== Proteins in depleted blood serum of healthy women after a normal night's sleep ==

Blood serum was collected from healthy adult women the morning after a night with 6 hours of sleep, the reference condition in a study of one night of sleep deprivation. Before analysis, the serum was passed over a resin that removes the 14 most abundant plasma proteins, such as albumin and immunoglobulins, so that less abundant proteins are easier to detect.

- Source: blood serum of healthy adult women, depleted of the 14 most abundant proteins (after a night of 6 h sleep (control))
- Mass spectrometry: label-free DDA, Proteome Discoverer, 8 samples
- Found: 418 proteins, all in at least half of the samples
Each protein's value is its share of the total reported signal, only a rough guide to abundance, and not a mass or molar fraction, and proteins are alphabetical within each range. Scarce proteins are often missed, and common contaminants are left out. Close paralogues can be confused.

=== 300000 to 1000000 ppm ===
Albumin (ALB).

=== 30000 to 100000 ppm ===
Apolipoprotein A-I (APOA1); Apolipoprotein B-100 (APOB); Complement C3 (C3).

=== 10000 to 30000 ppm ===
Alpha-2-macroglobulin (A2M); Alpha-2-HS-glycoprotein (AHSG); Complement C4-A (C4A); Complement factor H (CFH); Ceruloplasmin (CP); Vitamin D-binding protein (GC); Hemopexin (HPX); Immunoglobulin heavy constant gamma 1 (IGHG1); Plasminogen (PLG); Serotransferrin (TF); Transthyretin (TTR).

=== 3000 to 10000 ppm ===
Alpha-1B-glycoprotein (A1BG); Angiotensinogen (AGT); Apolipoprotein A-IV (APOA4); Beta-2-glycoprotein 1 (APOH); Complement factor B (CFB); Prothrombin (F2); Fibronectin (FN1); Haptoglobin (HP); Histidine-rich glycoprotein (HRG); Immunoglobulin heavy constant alpha 1 (IGHA1); Immunoglobulin heavy constant mu (IGHM); Inter-alpha-trypsin inhibitor heavy chain H1 (ITIH1); Inter-alpha-trypsin inhibitor heavy chain H2 (ITIH2); Inter-alpha-trypsin inhibitor heavy chain H4 (ITIH4); Kininogen-1 (KNG1); Immunoglobulin kappa light chain (P0DOX7); Alpha-1-antitrypsin (SERPINA1); Alpha-1-antichymotrypsin (SERPINA3); Antithrombin-III (SERPINC1); Plasma protease C1 inhibitor (SERPING1).

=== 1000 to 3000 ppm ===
Afamin (AFM); Protein AMBP (AMBP); Serum amyloid P-component (APCS); Apolipoprotein C-I (APOC1); Apolipoprotein E (APOE); Zinc-alpha-2-glycoprotein (AZGP1); Complement C1r subcomponent (C1R); C4b-binding protein alpha chain (C4BPA); Complement C5 (C5); Complement component C9 (C9); Clusterin (CLU); Coagulation factor XII (F12); Gelsolin (GSN); Hydrocephalus-inducing protein homolog (HYDIN); Immunoglobulin heavy constant gamma 2 (IGHG2).
Alpha-1-acid glycoprotein 1 (ORM1); Alpha-1-acid glycoprotein 2 (ORM2); Immunoglobulin lambda-1 light chain (P0DOX8); Platelet basic protein (PPBP); Pregnancy zone protein (PZP); Retinol-binding protein 4 (RBP4); Ribonuclease 4 (RNASE4); Corticosteroid-binding globulin (SERPINA6); Heparin cofactor 2 (SERPIND1); Alpha-2-antiplasmin (SERPINF2); Vitronectin (VTN).

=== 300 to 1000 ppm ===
Apolipoprotein A-II (APOA2); Apolipoprotein C-III (APOC3); Apolipoprotein D (APOD); Apolipoprotein M (APOM); Attractin (ATRN); Complement C1q subcomponent subunit B (C1QB); Complement C1q subcomponent subunit C (C1QC); Complement C1s subcomponent (C1S); Complement C2 (C2); C4b-binding protein beta chain (C4BPB); Complement component C6 (C6); Complement component C7 (C7); Complement component C8 alpha chain (C8A); Complement component C8 beta chain (C8B); CD5 antigen-like (CD5L); Complement factor H-related protein 1 (CFHR1); Complement factor I (CFI); Tetranectin (CLEC3B); Carboxypeptidase N subunit 2 (CPN2); Coagulation factor V (F5); Fibulin-1 (FBLN1); Ficolin-3 (FCN3).
Fibrinogen alpha chain (FGA); Phosphatidylinositol-glycan-specific phospholipase D (GPLD1); Factor VII-activating protease (HABP2); Hemoglobin subunit alpha (HBA1); Insulin-like growth factor-binding protein complex acid labile subunit (IGFALS); Immunoglobulin heavy constant gamma 3 (IGHG3); Immunoglobulin heavy constant gamma 4 (IGHG4); Immunoglobulin kappa variable 2-29 (IGKV2-29); Immunoglobulin lambda constant 3 (IGLC3); Inter-alpha-trypsin inhibitor heavy chain H3 (ITIH3); Plasma kallikrein (KLKB1); Leucine-rich alpha-2-glycoprotein (LRG1); Lumican (LUM); N-acetylmuramoyl-L-alanine amidase (PGLYRP2); Serum paraoxonase/arylesterase 1 (PON1); Vitamin K-dependent protein S (PROS1); Serum amyloid A-4 protein (SAA4); Kallistatin (SERPINA4); Pigment epithelium-derived factor (SERPINF1); Thrombospondin-1 (THBS1); Vasorin (VASN); von Willebrand factor (VWF).

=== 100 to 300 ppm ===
Fructose-bisphosphate aldolase A (ALDOA); Apolipoprotein L1 (APOL1); Cholinesterase (BCHE); Complement C1q subcomponent subunit A (C1QA); Complement C4-B (C4B); Complement component C8 gamma chain (C8G); Beta-Ala-His dipeptidase (CNDP1); Carboxypeptidase B2 (CPB2); Carboxypeptidase N catalytic chain (CPN1); Extracellular matrix protein 1 (ECM1); Coagulation factor X (F10); Coagulation factor XI (F11); Coagulation factor XIII B chain (F13B); Glutathione peroxidase 3 (GPX3); Hemoglobin subunit beta (HBB); Haptoglobin-related protein (HPR); Insulin-like growth factor-binding protein 3 (IGFBP3); Immunoglobulin heavy variable 3-15 (IGHV3-15); Immunoglobulin heavy variable 3-30 (IGHV3-30); Immunoglobulin heavy variable 3-7 (IGHV3-7); Immunoglobulin kappa variable 3-20 (IGKV3-20); Probable non-functional immunoglobulin kappa variable 3-7 (IGKV3-7).
Immunoglobulin kappa variable 3D-11 (IGKV3D-11); Immunoglobulin kappa variable 4-1 (IGKV4-1); Immunoglobulin lambda variable 1-47 (IGLV1-47); Immunoglobulin J chain (JCHAIN); Galectin-3-binding protein (LGALS3BP); Mannose-binding protein C (MBL2); Hepatocyte growth factor-like protein (MST1); Immunoglobulin alpha-2 heavy chain (P0DOX2); Platelet factor 4 (PF4); Platelet factor 4 variant (PF4V1); Thyroxine-binding globulin (SERPINA7); Sex hormone-binding globulin (SHBG); Sushi, von Willebrand factor type A, EGF and pentraxin domain-containing protein 1 (SVEP1); Vascular cell adhesion protein 1 (VCAM1).

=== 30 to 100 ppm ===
Adiponectin (ADIPOQ); Adipocyte plasma membrane-associated protein (APMAP); Apolipoprotein C-IV (APOC4); Apolipoprotein F (APOF); Beta-2-microglobulin (B2M); Biotinidase (BTD); Complement C1r subcomponent-like protein (C1RL); Carbonic anhydrase 1 (CA1); Monocyte differentiation antigen CD14 (CD14); Cadherin-5 (CDH5); Complement factor D (CFD); Complement factor H-related protein 2 (CFHR2); Complement factor H-related protein 5 (CFHR5); Properdin (CFP); Dopamine beta-hydroxylase (DBH); Coagulation factor IX (F9); IgGFc-binding protein (FCGBP); Ficolin-2 (FCN2); Platelet glycoprotein V (GP5); Hepatocyte growth factor activator serine protease (HGFAC); Immunoglobulin superfamily DCC subclass member 4 (IGDCC4); Insulin-like growth factor 2 (IGF2); Immunoglobulin heavy variable 1-2 (IGHV1-2); Immunoglobulin heavy variable 1-8 (IGHV1-8); Immunoglobulin heavy variable 3-9 (IGHV3-9); Immunoglobulin heavy variable 4-34 (IGHV4-34); Immunoglobulin heavy variable 6-1 (IGHV6-1); Immunoglobulin kappa constant (IGKC).
Immunoglobulin kappa variable 1-17 (IGKV1-17); Probable non-functional immunoglobulin kappa variable 2D-24 (IGKV2D-24); Immunoglobulin kappa variable 3D-15 (IGKV3D-15); Immunoglobulin kappa variable 3D-20 (IGKV3D-20); Immunoglobulin lambda variable 3-10 (IGLV3-10); Immunoglobulin lambda variable 7-46 (IGLV7-46); Lipopolysaccharide-binding protein (LBP); Phosphatidylcholine-sterol acyltransferase (LCAT); Apolipoprotein(a) (LPA); Mannan-binding lectin serine protease 1 (MASP1); Immunoglobulin delta heavy chain (P0DOX3); Proteoglycan 4 (PRG4); Vitamin K-dependent protein C (PROC); Vitamin K-dependent protein Z (PROZ); Sulfhydryl oxidase 1 (QSOX1); Selenoprotein P (SELENOP); L-selectin (SELL); Protein Z-dependent protease inhibitor (SERPINA10); Plasma serine protease inhibitor (SERPINA5); SPARC (SPARC).

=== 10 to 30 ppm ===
Alpha-actinin-1 (ACTN1); Angiogenin (ANG); Apolipoprotein C-II (APOC2); CD44 antigen (CD44); Complement factor H-related protein 4 (CFHR4); Neural cell adhesion molecule L1-like protein (CHL1); Cartilage oligomeric matrix protein (COMP); Cysteine-rich secretory protein 3 (CRISP3); C-reactive protein (CRP).
Cartilage acidic protein 1 (CRTAC1); Cystatin-C (CST3); EGF-containing fibulin-like extracellular matrix protein 1 (EFEMP1); Autotaxin (ENPP2); Coagulation factor VII (F7); Fetuin-B (FETUB); Filamin-A (FLNA); Platelet glycoprotein Ib alpha chain (GP1BA); Endoplasmin (HSP90B1).
Endoplasmic reticulum chaperone BiP (HSPA5); Immunoglobulin heavy variable 3-49 (IGHV3-49); Immunoglobulin heavy variable 3-64D (IGHV3-64D); Immunoglobulin heavy variable 3-72 (IGHV3-72); Immunoglobulin heavy variable 5-51 (IGHV5-51); Immunoglobulin kappa variable 1-12 (IGKV1-12); Immunoglobulin kappa variable 1-5 (IGKV1-5); Immunoglobulin kappa variable 1-8 (IGKV1-8); Immunoglobulin kappa variable 1D-33 (IGKV1D-33).
Immunoglobulin lambda variable 1-40 (IGLV1-40); Immunoglobulin lambda variable 1-51 (IGLV1-51); Immunoglobulin lambda variable 3-19 (IGLV3-19); Immunoglobulin lambda variable 3-27 (IGLV3-27); Immunoglobulin lambda variable 3-9 (IGLV3-9); Immunoglobulin lambda variable 8-61 (IGLV8-61); Lysosome-associated membrane glycoprotein 2 (LAMP2); Plastin-2 (LCP1); Lymphatic vessel endothelial hyaluronic acid receptor 1 (LYVE1).
Lysozyme C (LYZ); Mannosyl-oligosaccharide 1,2-alpha-mannosidase IA (MAN1A1); Noelin (OLFM1); Prenylcysteine oxidase 1 (PCYOX1); Xaa-Pro dipeptidase (PEPD); Peptidase inhibitor 16 (PI16); Peroxiredoxin-2 (PRDX2); Transferrin receptor protein 1 (TFRC); Transforming growth factor-beta-induced protein ig-h3 (TGFBI).
Tenascin-X (TNXB).

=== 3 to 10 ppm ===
Target of Nesh-SH3 (ABI3BP); A disintegrin and metalloproteinase with thrombospondin motifs 13 (ADAMTS13); Aminopeptidase N (ANPEP); Amyloid-beta precursor protein (APP); Carbonic anhydrase 2 (CA2); Scavenger receptor cysteine-rich type 1 protein M130 (CD163); Cholesteryl ester transfer protein (CETP); Calsyntenin-1 (CLSTN1); Collagen alpha-3(VI) chain (COL6A3); Collectin-11 (COLEC11); Di-N-acetylchitobiase (CTBS).
Neutrophil defensin 1 (DEFA1); Coagulation factor XIII A chain (F13A1); Fibrinogen gamma chain (FGG); Gamma-glutamyl hydrolase (GGH); Golgi membrane protein 1 (GOLM1); Basement membrane-specific heparan sulfate proteoglycan core protein (HSPG2); Insulin-like growth factor-binding protein 4 (IGFBP4); Insulin-like growth factor-binding protein 5 (IGFBP5); Insulin-like growth factor-binding protein 6 (IGFBP6); Immunoglobulin heavy variable 1-18 (IGHV1-18); Immunoglobulin heavy variable 2-26 (IGHV2-26).
Immunoglobulin heavy variable 3-43 (IGHV3-43); Immunoglobulin heavy variable 3-64 (IGHV3-64); Immunoglobulin heavy variable 4-4 (IGHV4-4); Immunoglobulin kappa variable 1-16 (IGKV1-16); Immunoglobulin kappa variable 1-27 (IGKV1-27); Immunoglobulin lambda variable 1-44 (IGLV1-44); Immunoglobulin lambda variable 2-11 (IGLV2-11); Immunoglobulin lambda variable 2-8 (IGLV2-8); Immunoglobulin lambda variable 3-21 (IGLV3-21); Immunoglobulin lambda variable 3-25 (IGLV3-25); Interleukin-1 receptor accessory protein (IL1RAP).
L-lactate dehydrogenase B chain (LDHB); Latent-transforming growth factor beta-binding protein 1 (LTBP1); Lactotransferrin (LTF); Multiple inositol polyphosphate phosphatase 1 (MINPP1); 72 kDa type IV collagenase (MMP2); Multimerin-1 (MMRN1); Neural cell adhesion molecule 1 (NCAM1); Neuropilin-1 (NRP1); Procollagen C-endopeptidase enhancer 1 (PCOLCE); Profilin-1 (PFN1); Phospholipid transfer protein (PLTP).
Serum paraoxonase/lactonase 3 (PON3); Peptidyl-prolyl cis-trans isomerase A (PPIA); Endothelial protein C receptor (PROCR); Prostaglandin-H2 D-isomerase (PTGDS); Poliovirus receptor (PVR); Serum amyloid A-1 protein (SAA1); SPARC-like protein 1 (SPARCL1); Secreted phosphoprotein 24 (SPP2); Thrombospondin-4 (THBS4); Metalloproteinase inhibitor 1 (TIMP1); Talin-1 (TLN1).
Vinculin (VCL).

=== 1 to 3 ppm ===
CD166 antigen (ALCAM); Asialoglycoprotein receptor 2 (ASGR2); Cell adhesion molecule 1 (CADM1); Calumenin (CALU); Cathelicidin antimicrobial peptide (CAMP); Catalase (CAT); C-C motif chemokine 14 (CCL14); Complement component C1q receptor (CD93); Cadherin-1 (CDH1); Contactin-1 (CNTN1); Collagen alpha-1(XVIII) chain (COL18A1); Macrophage colony-stimulating factor 1 receptor (CSF1R); Dystroglycan 1 (DAG1); Dipeptidyl peptidase 4 (DPP4); Desmoglein-2 (DSG2); Alpha-enolase (ENO1).
Low affinity immunoglobulin gamma Fc region receptor III-B (FCGR3B); Glyceraldehyde-3-phosphate dehydrogenase (GAPDH); N-acetylglucosamine-1-phosphotransferase subunit gamma (GNPTG); Heparanase (HPSE); Hypoxia up-regulated protein 1 (HYOU1); Intercellular adhesion molecule 1 (ICAM1); ICOS ligand (ICOSLG); Insulin-like growth factor 1 (IGF1); Insulin-like growth factor-binding protein 2 (IGFBP2); Immunoglobulin heavy variable 1-24 (IGHV1-24); Immunoglobulin heavy variable 1-3 (IGHV1-3); Immunoglobulin heavy variable 2-70D (IGHV2-70D); Immunoglobulin heavy variable 3-21 (IGHV3-21); Immunoglobulin kappa variable 6-21 (IGKV6-21); Immunoglobulin lambda variable 3-1 (IGLV3-1); Immunoglobulin lambda variable 5-45 (IGLV5-45).
Interleukin-6 receptor subunit beta (IL6ST); Inhibin beta C chain (INHBC); Integrin beta-1 (ITGB1); Mast/stem cell growth factor receptor Kit (KIT); Lysosome-associated membrane glycoprotein 1 (LAMP1); Neutrophil gelatinase-associated lipocalin (LCN2); Leukocyte immunoglobulin-like receptor subfamily A member 3 (LILRA3); Prolow-density lipoprotein receptor-related protein 1 (LRP1); Alpha-mannosidase 2 (MAN2A1); Cell surface glycoprotein MUC18 (MCAM); Matrix metalloproteinase-9 (MMP9); Peptidyl-glycine alpha-amidating monooxygenase (PAM); Proprotein convertase subtilisin/kexin type 9 (PCSK9); Polymeric immunoglobulin receptor (PIGR); Pyruvate kinase PKM (PKM); Pleckstrin (PLEK).
Plexin domain-containing protein 2 (PLXDC2); Receptor-type tyrosine-protein phosphatase eta (PTPRJ); Retinoic acid receptor responder protein 2 (RARRES2); Ribonuclease pancreatic (RNASE1); Protein S100-A8 (S100A8); Protein S100-A9 (S100A9); Plasminogen activator inhibitor 1 (SERPINE1); Metalloproteinase inhibitor 2 (TIMP2); Tubulin alpha-4A chain (TUBA4A); 14-3-3 protein zeta/delta (YWHAZ).

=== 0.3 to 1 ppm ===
Adenosine deaminase 2 (ADA2); ADAMTS-like protein 4 (ADAMTSL4); Adhesion G protein-coupled receptor F5 (ADGRF5); Pancreatic alpha-amylase (AMY2A); Amine oxidase [copper-containing] 3 (AOC3); Ecto-ADP-ribosyltransferase 3 (ART3); N-acetyllactosaminide beta-1,3-N-acetylglucosaminyltransferase 2 (B3GNT2); Voltage-dependent calcium channel subunit alpha-2/delta-1 (CACNA2D1); Collagen alpha-1(VI) chain (COL6A1); Cathepsin D (CTSD); Endoglin (ENG).
Endoplasmic reticulum aminopeptidase 2 (ERAP2); Exostosin-like 2 (EXTL2); Fumarylacetoacetase (FAH); Prolyl endopeptidase FAP (FAP); Fibrillin-1 (FBN1); Fibrinogen beta chain (FGB); Vascular endothelial growth factor receptor 3 (FLT4); Plasma alpha-L-fucosidase (FUCA2); GDH/6PGL endoplasmic bifunctional protein (H6PD); Intercellular adhesion molecule 3 (ICAM3); Immunoglobulin heavy variable 1-46 (IGHV1-46).
Immunoglobulin heavy variable 3-13 (IGHV3-13); Immunoglobulin heavy variable 3-48 (IGHV3-48); Immunoglobulin kappa variable 1D-13 (IGKV1D-13); Immunoglobulin lambda variable 1-36 (IGLV1-36); Integrin alpha-IIb (ITGA2B); Integrin beta-3 (ITGB3); Laminin subunit beta-1 (LAMB1); Vesicular integral-membrane protein VIP36 (LMAN2); Multiple epidermal growth factor-like domains protein 8 (MEGF8); Multimerin-2 (MMRN2); Neogenin (NEO1).
Nidogen-1 (NID1); Mimecan (OGN); Oncostatin-M-specific receptor subunit beta (OSMR); Protein disulfide-isomerase (P4HB); Platelet-activating factor acetylhydrolase (PLA2G7); Plexin-B2 (PLXNB2); N-fatty-acyl-amino acid synthase/hydrolase PM20D1 (PM20D1); Glucosidase 2 subunit beta (PRKCSH); Receptor-type tyrosine-protein phosphatase F (PTPRF); Receptor-type tyrosine-protein phosphatase gamma (PTPRG); P-selectin (SELP).
Serpin A11 (SERPINA11); Band 3 anion transport protein (SLC4A1); Extracellular superoxide dismutase [Cu-Zn] (SOD3); Transforming growth factor beta-1 proprotein (TGFB1); Tenascin (TNC); Tsukushi (TSKU); WD repeat-containing protein 1 (WDR1).

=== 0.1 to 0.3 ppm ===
Angiotensin-converting enzyme (ACE); CD109 antigen (CD109); Cofilin-1 (CFL1); Collagen alpha-1(I) chain (COL1A1); Dipeptidase 2 (DPEP2); Fc receptor-like protein 5 (FCRL5); Ganglioside GM2 activator (GM2A); Heat shock cognate 71 kDa protein (HSPA8); Immunoglobulin heavy variable 3-23 (IGHV3-23); Leukotriene A-4 hydrolase (LTA4H); Macrophage receptor MARCO (MARCO); Myosin-9 (MYH9); Alpha-N-acetylglucosaminidase (NAGLU).

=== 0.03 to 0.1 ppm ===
Epidermal growth factor receptor (EGFR); Immunoglobulin kappa variable 1D-39 (IGKV1D-39); Myocilin (MYOC); Amino acid transporter heavy chain SLC3A2 (SLC3A2); Tyrosine-protein kinase receptor Tie-1 (TIE1).

Values are each protein's share of the total measured signal, not absolute amounts. Albumin and apolipoprotein A-I, both removed by the resin, still rank near the top, showing that depletion was incomplete, as is common for this kind of resin. Most of the remaining high-ranking proteins are liver-secreted carriers, protease inhibitors, complement and coagulation factors. Platelet-derived proteins such as platelet basic protein and platelet factor 4 variant are also detected, which is expected in serum because platelets release their contents during clotting.